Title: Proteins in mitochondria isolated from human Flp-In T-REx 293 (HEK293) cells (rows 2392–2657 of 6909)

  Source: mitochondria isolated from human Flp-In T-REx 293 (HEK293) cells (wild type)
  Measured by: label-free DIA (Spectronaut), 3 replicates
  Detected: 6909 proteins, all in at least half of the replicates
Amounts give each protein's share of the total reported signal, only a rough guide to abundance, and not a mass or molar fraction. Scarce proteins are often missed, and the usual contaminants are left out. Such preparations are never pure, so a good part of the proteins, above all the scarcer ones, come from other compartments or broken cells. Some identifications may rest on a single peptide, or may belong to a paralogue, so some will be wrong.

VIP36-like protein (LMAN2L) [Q9H0V9]: 64 ppm, known location: endoplasmic reticulum and Golgi; Protein transport protein Sec24A (SEC24A) [O95486]: 64 ppm, known location: cytoplasmic vesicle and copii-coated vesicle membrane; Vesicle-trafficking protein SEC22a (SEC22A) [Q96IW7]: 64 ppm, known location: endoplasmic reticulum; TBC1 domain family member 10A (TBC1D10A) [Q9BXI6]: 64 ppm, known location: cell projection and microvillus; Mitofusin-2 (MFN2) [O95140]: 64 ppm, known location: mitochondrion; Heat shock 70 kDa protein 4 (HSPA4) [P34932]: 64 ppm, known location: cytoplasm; Plasma membrane ascorbate-dependent reductase CYBRD1 (CYBRD1) [Q53TN4]: 64 ppm, known location: cell membrane and apical cell membrane; Methylcrotonoyl-CoA carboxylase subunit alpha, mitochondrial (MCCC1) [Q96RQ3]: 64 ppm, known location: mitochondrion; General transcription factor IIF subunit 2 (GTF2F2) [P13984]: 64 ppm, known location: nucleus; FMR1-interacting protein NUFIP2 (NUFIP2) [Q7Z417]: 64 ppm, known location: nucleus and cytoplasm; Putative ribosome-binding factor A, mitochondrial (RBFA) [Q8N0V3]: 64 ppm, known location: mitochondrion; Nucleoporin SEH1 (SEH1L) [Q96EE3]: 64 ppm, known location: chromosome and centromere; Thymidine kinase, cytosolic (TK1) [P04183]: 64 ppm, known location: cytoplasm; Kinesin-like protein KIF11 (KIF11) [P52732]: 64 ppm, known location: cytoplasm and cytoskeleton; CYFIP-related Rac1 interactor B (CYRIB) [Q9NUQ9]: 64 ppm, known location: membrane and mitochondrion; Core histone macro-H2A.2 (MACROH2A2) [Q9P0M6]: 64 ppm, known location: nucleus and chromosome; Dymeclin (DYM) [Q7RTS9]: 64 ppm, known location: cytoplasm and Golgi; Glutamate-rich protein 5 (ERICH5) [Q6P6B1]: 63 ppm; Inositol 1,4,5-trisphosphate-gated calcium channel ITPR2 (ITPR2) [Q14571]: 63 ppm, known location: endoplasmic reticulum and cytoplasmic vesicle; Leucine-rich repeat and fibronectin type III domain-containing protein 1 (LRFN1) [Q9P244]: 63 ppm, known location: membrane and synapse; Monocarboxylate transporter 10 (SLC16A10) [Q8TF71]: 63 ppm, known location: cell membrane and basolateral cell membrane; AP-1 complex subunit gamma-1 (AP1G1) [O43747]: 63 ppm, known location: Golgi and cytoplasmic vesicle; Solute carrier family 52, riboflavin transporter, member 2 (SLC52A2) [Q9HAB3]: 63 ppm, known location: cell membrane; Ribonuclease inhibitor (RNH1) [P13489]: 63 ppm, known location: cytoplasm and nucleus; Lysophospholipase-like protein 1 (LYPLAL1) [Q5VWZ2]: 63 ppm, known location: cytoplasm and cytosol; Heterogeneous nuclear ribonucleoprotein U-like protein 2 (HNRNPUL2) [Q1KMD3]: 63 ppm, known location: nucleus; Protein transport protein Sec23B (SEC23B) [Q15437]: 63 ppm, known location: cytoplasmic vesicle and copii-coated vesicle membrane.
Nucleoprotein TPR (TPR) [P12270]: 63 ppm, known location: nucleus and nuclear pore complex; Cleavage and polyadenylation specificity factor subunit 6 (CPSF6) [Q16630]: 63 ppm, known location: nucleus and nucleoplasm; Intersectin-1 (ITSN1) [Q15811]: 63 ppm, known location: endomembrane system and synapse; WD repeat-containing protein 5 (WDR5) [P61964]: 63 ppm, known location: nucleus; Eukaryotic translation initiation factor 4 gamma 3 (EIF4G3) [O43432]: 63 ppm; Plakophilin-4 (PKP4) [Q99569]: 63 ppm, known location: cell junction and desmosome; Protein FAM98B (FAM98B) [Q52LJ0]: 63 ppm, known location: nucleus and cytoplasm; DNA mismatch repair protein Msh6 (MSH6) [P52701]: 63 ppm, known location: nucleus and chromosome; Huntingtin-interacting protein 1-related protein (HIP1R) [O75146]: 63 ppm, known location: cytoplasm and perinuclear region; Alpha-taxilin (TXLNA) [P40222]: 63 ppm; Ceramide synthase 1 (CERS1) [P27544]: 63 ppm, known location: endoplasmic reticulum; Calcium uniporter protein, mitochondrial (MCU) [Q8NE86]: 63 ppm, known location: mitochondrion; Small glutamine-rich tetratricopeptide repeat-containing protein alpha (SGTA) [O43765]: 63 ppm, known location: cytoplasm and nucleus; Antigen peptide transporter 2 (TAP2) [Q03519]: 63 ppm, known location: endoplasmic reticulum; Serrate RNA effector molecule homolog (SRRT) [Q9BXP5]: 63 ppm, known location: nucleus and nucleoplasm; Phosphatidylinositol 4-kinase alpha (PI4KA) [P42356]: 63 ppm, known location: cytoplasm and cell membrane; DnaJ homolog subfamily C member 5 (DNAJC5) [Q9H3Z4]: 63 ppm, known location: cytoplasm and cytosol; Lipopolysaccharide-induced tumor necrosis factor-alpha factor (LITAF) [Q99732]: 63 ppm, known location: cytoplasm and nucleus; ADP-sugar pyrophosphatase (NUDT5) [Q9UKK9]: 62 ppm, known location: nucleus; MHC class I polypeptide-related sequence B (MICB) [Q29980]: 62 ppm, known location: cell membrane; Protein O-linked-mannose beta-1,4-N-acetylglucosaminyltransferase 2 (POMGNT2) [Q8NAT1]: 62 ppm, known location: endoplasmic reticulum; Tetraspanin-15 (TSPAN15) [O95858]: 62 ppm, known location: cell membrane and late endosome membrane; Rhomboid domain-containing protein 3 (RHBDD3) [Q9Y3P4]: 62 ppm, known location: membrane; Twinkle mtDNA helicase (TWNK) [Q96RR1]: 62 ppm, known location: mitochondrion; Protein numb homolog (NUMB) [P49757]: 62 ppm, known location: cell membrane and endosome membrane; RCC1-like G exchanging factor-like protein (RCC1L) [Q96I51]: 62 ppm, known location: mitochondrion; Battenin (CLN3) [Q13286]: 62 ppm, known location: lysosome and late endosome.
YTH domain-containing family protein 2 (YTHDF2) [Q9Y5A9]: 62 ppm, known location: cytoplasm and cytosol; Hepatocyte growth factor receptor (MET) [P08581]: 62 ppm, known location: membrane and secreted; Pre-mRNA-processing factor 40 homolog A (PRPF40A) [O75400]: 62 ppm, known location: nucleus; Actin-binding protein WASF1 (WASF1) [Q92558]: 62 ppm, known location: cytoplasm and cytoskeleton; Protein FAM3A (FAM3A) [P98173]: 62 ppm, known location: secreted; Protein VAC14 homolog (VAC14) [Q08AM6]: 62 ppm, known location: endosome membrane and microsome membrane; Protein C-mannosyl-transferase DPY19L3 (DPY19L3) [Q6ZPD9]: 62 ppm, known location: endoplasmic reticulum; Kynurenine--oxoglutarate transaminase 3 (KYAT3) [Q6YP21]: 62 ppm; Neuronal membrane glycoprotein M6-a (GPM6A) [P51674]: 62 ppm, known location: cell membrane and cell projection; Serine/threonine-protein phosphatase 5 (PPP5C) [P53041]: 62 ppm, known location: nucleus and cytoplasm; Eukaryotic translation initiation factor 5 (EIF5) [P55010]: 62 ppm, known location: cytoplasm; Medium-chain acyl-CoA ligase ACSF2, mitochondrial (ACSF2) [Q96CM8]: 61 ppm, known location: mitochondrion; Cytochrome c oxidase assembly protein COX19 (COX19) [Q49B96]: 61 ppm, known location: cytoplasm and cytosol; DNA (cytosine-5)-methyltransferase 1 (DNMT1) [P26358]: 61 ppm, known location: nucleus; Large subunit GTPase 1 homolog (LSG1) [Q9H089]: 61 ppm, known location: cytoplasm and endoplasmic reticulum; Tumor protein D52 (TPD52) [P55327]: 61 ppm; Microtubule-actin cross-linking factor 1, isoforms 1/2/3/4/5 (MACF1) [Q9UPN3]: 61 ppm, known location: cytoplasm and cytoskeleton; Large proline-rich protein BAG6 (BAG6) [P46379]: 61 ppm, known location: cytoplasm and cytosol; RNA-binding protein 25 (RBM25) [P49756]: 61 ppm, known location: nucleus and cytoplasm; Very long chain fatty acid elongase 1 (ELOVL1) [Q9BW60]: 61 ppm, known location: endoplasmic reticulum; Proteasome subunit beta type-2 (PSMB2) [P49721]: 61 ppm, known location: cytoplasm and nucleus; Cytospin-A (SPECC1L) [Q69YQ0]: 61 ppm, known location: cytoplasm and cytoskeleton; Lysosomal phospholipase A and acyltransferase (PLA2G15) [Q8NCC3]: 61 ppm, known location: lysosome and secreted; Tyrosine-protein phosphatase non-receptor type 13 (PTPN13) [Q12923]: 61 ppm, known location: cytoplasm and cytoskeleton; Nucleus accumbens-associated protein 1 (NACC1) [Q96RE7]: 61 ppm, known location: nucleus and cytoplasm; m7GpppN-mRNA hydrolase (DCP2) [Q8IU60]: 61 ppm, known location: cytoplasm and p-body; Mitochondrial ribosome-associated GTPase 1 (MTG1) [Q9BT17]: 61 ppm, known location: mitochondrion.
SNW domain-containing protein 1 (SNW1) [Q13573]: 61 ppm, known location: nucleus; ADP-ribosylation factor-like protein 3 (ARL3) [P36405]: 61 ppm, known location: Golgi and cytoplasm; SH3 domain-binding glutamic acid-rich-like protein 3 (SH3BGRL3) [Q9H299]: 61 ppm, known location: cytoplasm and cytosol; Dual specificity mitogen-activated protein kinase kinase 1 (MAP2K1) [Q02750]: 61 ppm, known location: cytoplasm and cytoskeleton; Ataxin-10 (ATXN10) [Q9UBB4]: 61 ppm, known location: cytoplasm and perinuclear region; Metastasis-associated protein MTA2 (MTA2) [O94776]: 60 ppm, known location: nucleus; Rhomboid-related protein 4 (RHBDD1) [Q8TEB9]: 60 ppm, known location: endoplasmic reticulum and mitochondrion; Gap junction alpha-1 protein (GJA1) [P17302]: 60 ppm, known location: cell membrane and cell junction; UL16-binding protein 2 (ULBP2) [Q9BZM5]: 60 ppm, known location: cell membrane and endoplasmic reticulum; Proteasome subunit beta type-1 (PSMB1) [P20618]: 60 ppm, known location: cytoplasm and nucleus; Syntaxin-binding protein 2 (STXBP2) [Q15833]: 60 ppm; Carboxymethylenebutenolidase homolog (CMBL) [Q96DG6]: 60 ppm, known location: cytoplasm and cytosol; Actin-related protein 2/3 complex subunit 1A (ARPC1A) [Q92747]: 60 ppm, known location: cytoplasm and cytoskeleton; Glycine--tRNA ligase (GARS1) [P41250]: 60 ppm, known location: cytoplasm and cell projection; GTP-binding protein Rheb (RHEB) [Q15382]: 60 ppm, known location: endomembrane system and lysosome; Calcium-regulated heat-stable protein 1 (CARHSP1) [Q9Y2V2]: 60 ppm, known location: cytoplasm and p-body; Queuine tRNA-ribosyltransferase catalytic subunit 1 (QTRT1) [Q9BXR0]: 60 ppm, known location: cytoplasm and mitochondrion; Mitochondrial nucleoid-associated protein 1 (MTNAP1) [Q9BSJ5]: 60 ppm, known location: mitochondrion; Exocyst complex component 4 (EXOC4) [Q96A65]: 60 ppm, known location: midbody and midbody ring; Protein O-glucosyltransferase 1 (POGLUT1) [Q8NBL1]: 60 ppm, known location: endoplasmic reticulum; Adhesion G protein-coupled receptor L2 (ADGRL2) [O95490]: 60 ppm, known location: postsynaptic cell membrane; Short-chain dehydrogenase/reductase 3 (DHRS3) [O75911]: 60 ppm, known location: membrane; Transcription factor BTF3 homolog 4 (BTF3L4) [Q96K17]: 60 ppm; Probable arginine--tRNA ligase, mitochondrial (RARS2) [Q5T160]: 60 ppm, known location: mitochondrion; Transmembrane prolyl 4-hydroxylase (P4HTM) [Q9NXG6]: 60 ppm, known location: endoplasmic reticulum; 1-acyl-sn-glycerol-3-phosphate acyltransferase epsilon (AGPAT5) [Q9NUQ2]: 60 ppm, known location: endoplasmic reticulum and nucleus; Serine/threonine-protein phosphatase 2A 56 kDa regulatory subunit gamma isoform (PPP2R5C) [Q13362]: 60 ppm, known location: nucleus and chromosome.
Serine/threonine-protein kinase N1 (PKN1) [Q16512]: 60 ppm, known location: cytoplasm and nucleus; MARVEL domain-containing protein 2 (MARVELD2) [Q8N4S9]: 60 ppm, known location: cell membrane and cell junction; Proteasome assembly chaperone 1 (PSMG1) [O95456]: 60 ppm, known location: cytoplasm and endoplasmic reticulum; SPRY domain-containing protein 7 (SPRYD7) [Q5W111]: 60 ppm; Cyclin-dependent kinase 2 (CDK2) [P24941]: 60 ppm, known location: cytoplasm and cytoskeleton; Peptidyl-prolyl cis-trans isomerase FKBP7 (FKBP7) [Q9Y680]: 60 ppm, known location: endoplasmic reticulum; Myelin basic protein (MBP) [P02686]: 60 ppm, known location: myelin membrane and nucleus; Mitogen-activated protein kinase kinase kinase kinase 4 (MAP4K4) [O95819]: 60 ppm, known location: cytoplasm; Tetratricopeptide repeat protein 13 (TTC13) [Q8NBP0]: 59 ppm; Protein PRRC1 (PRRC1) [Q96M27]: 59 ppm, known location: Golgi and cytoplasm; Rab11 family-interacting protein 1 (RAB11FIP1) [Q6WKZ4]: 59 ppm, known location: recycling endosome and cytoplasmic vesicle; Protein transport protein Sec61 subunit alpha isoform 2 (SEC61A2) [Q9H9S3]: 59 ppm, known location: endoplasmic reticulum; UDP-N-acetylglucosamine--dolichyl-phosphate N-acetylglucosaminephosphotransferase (DPAGT1) [Q9H3H5]: 59 ppm, known location: endoplasmic reticulum; Vacuolar protein sorting-associated protein 29 (VPS29) [Q9UBQ0]: 59 ppm, known location: cytoplasm and membrane; Protein BUD31 homolog (BUD31) [P41223]: 59 ppm, known location: nucleus; Poly(U)-binding-splicing factor PUF60 (PUF60) [Q9UHX1]: 59 ppm, known location: nucleus; Apoptotic chromatin condensation inducer in the nucleus (ACIN1) [Q9UKV3]: 59 ppm, known location: nucleus and nucleoplasm; Isochorismatase domain-containing protein 2 (ISOC2) [Q96AB3]: 59 ppm, known location: cytoplasm and nucleus; Importin subunit alpha-4 (KPNA3) [O00505]: 59 ppm, known location: cytoplasm and nucleus; Coatomer subunit delta (ARCN1) [P48444]: 59 ppm, known location: cytoplasm and Golgi; Tetraspanin-31 (TSPAN31) [Q12999]: 59 ppm, known location: membrane; Replication protein A 32 kDa subunit (RPA2) [P15927]: 59 ppm, known location: nucleus and pml body; Phosphoserine aminotransferase (PSAT1) [Q9Y617]: 59 ppm; Kinesin-like protein KIF3A (KIF3A) [Q9Y496]: 59 ppm, known location: cytoplasm and cytoskeleton; Armadillo repeat-containing protein 10 (ARMC10) [Q8N2F6]: 59 ppm, known location: endoplasmic reticulum and mitochondrion; Basal cell adhesion molecule (BCAM) [P50895]: 59 ppm, known location: cell membrane; La-related protein 4B (LARP4B) [Q92615]: 59 ppm, known location: cytoplasm and cytosol.
Alpha-N-acetylglucosaminidase (NAGLU) [P54802]: 59 ppm, known location: lysosome; Glypican-6 (GPC6) [Q9Y625]: 59 ppm, known location: cell membrane and secreted; Kinesin-like protein KIF2A (KIF2A) [O00139]: 59 ppm, known location: cytoplasm and cytoskeleton; Neuropilin-1 (NRP1) [O14786]: 58 ppm, known location: secreted and mitochondrion; Histone H1.0 (H1-0) [P07305]: 58 ppm, known location: nucleus and chromosome; Natural resistance-associated macrophage protein 2 (SLC11A2) [P49281]: 58 ppm, known location: early endosome membrane and apical cell membrane; Protein MMP24OS (MMP24OS) [A0A0U1RRL7]: 58 ppm; MICOS complex subunit MIC27 (APOOL) [Q6UXV4]: 58 ppm, known location: mitochondrion; Ceramide synthase 5 (CERS5) [Q8N5B7]: 58 ppm, known location: endoplasmic reticulum; ADP-ribosylation factor 5 (ARF5) [P84085]: 58 ppm, known location: Golgi and cytoplasm; Transmembrane protein 245 (TMEM245) [Q9H330]: 58 ppm, known location: membrane; Nucleolar complex protein 2 homolog (NOC2L) [Q9Y3T9]: 58 ppm, known location: nucleus and nucleoplasm; Syntaxin-2 (STX2) [P32856]: 58 ppm, known location: membrane; FH1/FH2 domain-containing protein 1 (FHOD1) [Q9Y613]: 58 ppm, known location: cytoplasm and cytoskeleton; Calcineurin subunit B type 1 (PPP3R1) [P63098]: 58 ppm, known location: cytoplasm and cytosol; Eukaryotic peptide chain release factor GTP-binding subunit ERF3A (GSPT1) [P15170]: 58 ppm; NAD-dependent protein deacetylase sirtuin-3, mitochondrial (SIRT3) [Q9NTG7]: 58 ppm, known location: mitochondrion; U2 small nuclear ribonucleoprotein B'' (SNRPB2) [P08579]: 58 ppm, known location: nucleus; Active breakpoint cluster region-related protein (ABR) [Q12979]: 58 ppm, known location: cell projection and dendritic spine; eIF5-mimic protein 2 (BZW1) [Q7L1Q6]: 58 ppm; Protein FAM177A1 (FAM177A1) [Q8N128]: 58 ppm; Synaptophysin (SYP) [P08247]: 57 ppm, known location: cytoplasmic vesicle and secretory vesicle; Ferredoxin-2, mitochondrial (FDX2) [Q6P4F2]: 57 ppm, known location: mitochondrion; Glyoxalase domain-containing protein 4 (GLOD4) [Q9HC38]: 57 ppm, known location: mitochondrion; Tubulin beta-6 chain (TUBB6) [Q9BUF5]: 57 ppm, known location: cytoplasm and cytoskeleton; Acid-sensing ion channel 1 (ASIC1) [P78348]: 57 ppm, known location: cell membrane and postsynaptic cell membrane; Nucleolar and coiled-body phosphoprotein 1 (NOLC1) [Q14978]: 57 ppm, known location: nucleus and nucleolus.
Midkine (MDK) [P21741]: 57 ppm, known location: secreted; Protein GPR107 (GPR107) [Q5VW38]: 57 ppm, known location: cell membrane and Golgi; E3 ubiquitin-protein ligase RNF167 (RNF167) [Q9H6Y7]: 57 ppm, known location: lysosome and endosome membrane; Syntaxin-17 (STX17) [P56962]: 57 ppm, known location: endoplasmic reticulum and smooth endoplasmic reticulum membrane; Nuclear protein localization protein 4 homolog (NPLOC4) [Q8TAT6]: 57 ppm, known location: cytoplasm and cytosol; Nuclear RNA export factor 1 (NXF1) [Q9UBU9]: 57 ppm, known location: nucleus and nucleoplasm; Solute carrier family 23 member 2 (SLC23A2) [Q9UGH3]: 57 ppm, known location: cell membrane; Transmembrane protein 70, mitochondrial (TMEM70) [Q9BUB7]: 57 ppm, known location: mitochondrion; Follistatin-related protein 1 (FSTL1) [Q12841]: 57 ppm, known location: secreted; tRNA (uracil-5-)-methyltransferase homolog A (TRMT2A) [Q8IZ69]: 57 ppm, known location: cytoplasm and cytosol; GTP-binding protein 8 (GTPBP8) [Q8N3Z3]: 57 ppm; SWI/SNF-related matrix-associated actin-dependent regulator of chromatin subfamily A member 5 (SMARCA5) [O60264]: 57 ppm, known location: nucleus and chromosome; Exportin-2 (CSE1L) [P55060]: 57 ppm, known location: cytoplasm and nucleus; Serine/threonine-protein kinase MRCK alpha (CDC42BPA) [Q5VT25]: 57 ppm, known location: cytoplasm and cell projection; Peptidyl-glycine alpha-amidating monooxygenase (PAM) [P19021]: 57 ppm, known location: cytoplasmic vesicle and secretory vesicle membrane; Oligoribonuclease, mitochondrial (REXO2) [Q9Y3B8]: 57 ppm, known location: mitochondrion and cytoplasm; GDNF family receptor alpha-1 (GFRA1) [P56159]: 57 ppm, known location: cell membrane and Golgi; Transmembrane protein 132E (TMEM132E) [Q6IEE7]: 57 ppm, known location: membrane; Signal-induced proliferation-associated protein 1 (SIPA1) [Q96FS4]: 57 ppm, known location: nucleus and cytoplasm; Tyrosine-protein kinase Fyn (FYN) [P06241]: 57 ppm, known location: cytoplasm and nucleus; Thiopurine S-methyltransferase (TPMT) [P51580]: 57 ppm, known location: cytoplasm; U5 small nuclear ribonucleoprotein 40 kDa protein (SNRNP40) [Q96DI7]: 57 ppm, known location: nucleus; Protein FAM89A (FAM89A) [Q96GI7]: 57 ppm; Ras-related protein Rab-20 (RAB20) [Q9NX57]: 57 ppm, known location: Golgi and cytoplasmic vesicle; Spermidine synthase (SRM) [P19623]: 57 ppm; 26S proteasome non-ATPase regulatory subunit 4 (PSMD4) [P55036]: 56 ppm; Pinin (PNN) [Q9H307]: 56 ppm, known location: nucleus and cell junction.
Pre-mRNA-splicing factor 38A (PRPF38A) [Q8NAV1]: 56 ppm, known location: nucleus; Integrin alpha-3 (ITGA3) [P26006]: 56 ppm, known location: cell membrane and cell projection; Transmembrane protein 41B (TMEM41B) [Q5BJD5]: 56 ppm, known location: endoplasmic reticulum and endomembrane system; COP9 signalosome complex subunit 2 (COPS2) [P61201]: 56 ppm, known location: cytoplasm and nucleus; Ras-related protein Rab-33B (RAB33B) [Q9H082]: 56 ppm, known location: Golgi and preautophagosomal structure membrane; Pre-mRNA-processing-splicing factor 8 (PRPF8) [Q6P2Q9]: 56 ppm, known location: nucleus; Zinc transporter 6 (SLC30A6) [Q6NXT4]: 56 ppm, known location: Golgi; Dystrophin (DMD) [P11532]: 56 ppm, known location: cell membrane and sarcolemma; NHS-like protein 3 (NHSL3) [Q9P206]: 56 ppm; Coatomer subunit alpha (COPA) [P53621]: 56 ppm, known location: cytoplasm and Golgi; Transmembrane protein 164 (TMEM164) [Q5U3C3]: 56 ppm, known location: membrane; Lymphocyte antigen 75 (LY75/CD302) [O60449]: 56 ppm, known location: membrane; Equilibrative nucleoside transporter 2 (SLC29A2) [Q14542]: 56 ppm, known location: apical cell membrane and basolateral cell membrane; Acyl-CoA-binding protein (DBI) [P07108]: 56 ppm, known location: endoplasmic reticulum and Golgi; Serine/arginine-rich splicing factor 5 (SRSF5) [Q13243]: 56 ppm, known location: nucleus; Centrosomal protein 43 (CEP43) [O95684]: 56 ppm, known location: cytoplasm and cytoskeleton; TRAF2 and NCK-interacting protein kinase (TNIK) [Q9UKE5]: 56 ppm, known location: nucleus and cytoplasm; PDZ domain-containing protein 11 (PDZD11) [Q5EBL8]: 56 ppm, known location: secreted and cytoplasm; Translation initiation factor IF-2, mitochondrial (MTIF2) [P46199]: 55 ppm, known location: mitochondrion; Beta-1,3-glucosyltransferase (B3GLCT) [Q6Y288]: 55 ppm, known location: endoplasmic reticulum; Small ribosomal subunit protein uS14 (RPS29) [P62273]: 55 ppm, known location: cytoplasm and cytosol; Rootletin (CROCC) [Q5TZA2]: 55 ppm, known location: cytoplasm and cytoskeleton; Eukaryotic translation initiation factor 3 subunit D (EIF3D) [O15371]: 55 ppm, known location: cytoplasm; Numb-like protein (NUMBL) [Q9Y6R0]: 55 ppm, known location: cytoplasm; Exocyst complex component 5 (EXOC5) [O00471]: 55 ppm, known location: cytoplasm and midbody; Putative transmembrane protein INAFM2 (INAFM2) [P0DMQ5]: 55 ppm, known location: membrane; Dedicator of cytokinesis protein 7 (DOCK7) [Q96N67]: 55 ppm, known location: cell projection and axon.
Protein phosphatase 3 catalytic subunit alpha (PPP3CA) [Q08209]: 55 ppm, known location: cytoplasm and cell membrane; Plexin-A1 (PLXNA1) [Q9UIW2]: 55 ppm, known location: cell membrane; Mannosyl-oligosaccharide 1,2-alpha-mannosidase IB (MAN1A2) [O60476]: 55 ppm, known location: Golgi; Dynactin subunit 1 (DCTN1) [Q14203]: 55 ppm, known location: cytoplasm and cytoskeleton; CCR4-NOT transcription complex subunit 1 (CNOT1) [A5YKK6]: 55 ppm, known location: cytoplasm and p-body; Torsin-1B (TOR1B) [O14657]: 55 ppm, known location: endoplasmic reticulum and nucleus; Claudin domain-containing protein 1 (CLDND1) [Q9NY35]: 55 ppm, known location: cell junction and tight junction; Homeobox protein cut-like 1 (CUX1) [P39880]: 55 ppm, known location: nucleus; Disintegrin and metalloproteinase domain-containing protein 15 (ADAM15) [Q13444]: 55 ppm, known location: endomembrane system and cell junction; Mitochondrial import inner membrane translocase subunit Tim10 B (TIMM10B) [Q9Y5J6]: 55 ppm, known location: mitochondrion; Charged multivesicular body protein 2a (CHMP2A) [O43633]: 55 ppm, known location: late endosome membrane and nucleus; Protein S100-A11 (S100A11) [P31949]: 55 ppm, known location: cytoplasm and nucleus; Replication factor C subunit 4 (RFC4) [P35249]: 55 ppm, known location: nucleus; Calpastatin (CAST) [P20810]: 55 ppm; Transmembrane protein 161A (TMEM161A) [Q9NX61]: 55 ppm, known location: membrane; Cleavage and polyadenylation specificity factor subunit 7 (CPSF7) [Q8N684]: 55 ppm, known location: nucleus and cytoplasm; La-related protein 4 (LARP4) [Q71RC2]: 55 ppm, known location: cytoplasm and stress granule; Synaptobrevin homolog YKT6 (YKT6) [O15498]: 55 ppm, known location: cytoplasm and cytosol; Methylthioribose-1-phosphate isomerase (MRI1) [Q9BV20]: 55 ppm, known location: nucleus and cytoplasm; Ribonucleoprotein PTB-binding 1 (RAVER1) [Q8IY67]: 55 ppm, known location: nucleus and cytoplasm; Exportin-1 (XPO1) [O14980]: 54 ppm, known location: cytoplasm and nucleus; Ceramide synthase 6 (CERS6) [Q6ZMG9]: 54 ppm, known location: endoplasmic reticulum; DNA replication licensing factor MCM3 (MCM3) [P25205]: 54 ppm, known location: nucleus and chromosome; UDP-glucose:glycoprotein glucosyltransferase 2 (UGGT2) [Q9NYU1]: 54 ppm, known location: endoplasmic reticulum; Nitric oxide synthase-interacting protein (NOSIP) [Q9Y314]: 54 ppm, known location: cytoplasm and nucleus; Piezo-type mechanosensitive ion channel component 1 (PIEZO1) [Q92508]: 54 ppm, known location: endoplasmic reticulum and cell membrane; Stearoyl-CoA desaturase 5 (SCD5) [Q86SK9]: 54 ppm, known location: endoplasmic reticulum.
E3 ubiquitin/ISG15 ligase TRIM25 (TRIM25) [Q14258]: 54 ppm, known location: cytoplasm and stress granule; Sorting nexin-18 (SNX18) [Q96RF0]: 54 ppm, known location: endomembrane system and endosome membrane; V-type proton ATPase subunit C 1 (ATP6V1C1) [P21283]: 54 ppm, known location: cytoplasmic vesicle and secretory vesicle; Unconventional myosin-XVIIIa (MYO18A) [Q92614]: 54 ppm, known location: Golgi and cytoplasm; T-cell immunomodulatory protein (ITFG1) [Q8TB96]: 54 ppm, known location: secreted and membrane; BolA-like protein 3 (BOLA3) [Q53S33]: 54 ppm, known location: mitochondrion; ATP-dependent RNA helicase DDX42 (DDX42) [Q86XP3]: 54 ppm, known location: cytoplasm and nucleus; Lon protease homolog 2, peroxisomal (LONP2) [Q86WA8]: 54 ppm, known location: peroxisome; Adenosine 3'-phospho 5'-phosphosulfate transporter 2 (SLC35B3) [Q9H1N7]: 54 ppm, known location: Golgi; Drebrin-like protein (DBNL) [Q9UJU6]: 54 ppm, known location: cytoplasm and cytoskeleton; Alpha-1,3-mannosyl-glycoprotein 2-beta-N-acetylglucosaminyltransferase (MGAT1) [P26572]: 54 ppm, known location: Golgi and cytoplasm; UL16-binding protein 3 (ULBP3) [Q9BZM4]: 54 ppm, known location: cell membrane; Peroxisomal membrane protein PMP34 (SLC25A17) [O43808]: 54 ppm, known location: cytoplasm and peroxisome; Beta-adducin (ADD2) [P35612]: 54 ppm, known location: cytoplasm and cytoskeleton; Phosphoprotein associated with glycosphingolipid-enriched microdomains 1 (PAG1) [Q9NWQ8]: 54 ppm, known location: cell membrane; LLGL scribble cell polarity complex component 2 (LLGL2) [Q6P1M3]: 54 ppm, known location: cytoplasm; Segment polarity protein dishevelled homolog DVL-2 (DVL2) [O14641]: 54 ppm, known location: cell membrane and cytoplasm; BAG family molecular chaperone regulator 3 (BAG3) [O95817]: 54 ppm, known location: nucleus and cytoplasm; Myb-binding protein 1A (MYBBP1A) [Q9BQG0]: 54 ppm, known location: cytoplasm and nucleus; GTP-binding protein 10 (GTPBP10) [A4D1E9]: 54 ppm, known location: nucleus and nucleolus; Cytochrome c oxidase assembly factor 8 (COA8) [Q96IL0]: 54 ppm, known location: mitochondrion; Treacle protein (TCOF1) [Q13428]: 54 ppm, known location: nucleus and nucleolus; Putative RNA-binding protein Luc7-like 1 (LUC7L) [Q9NQ29]: 54 ppm.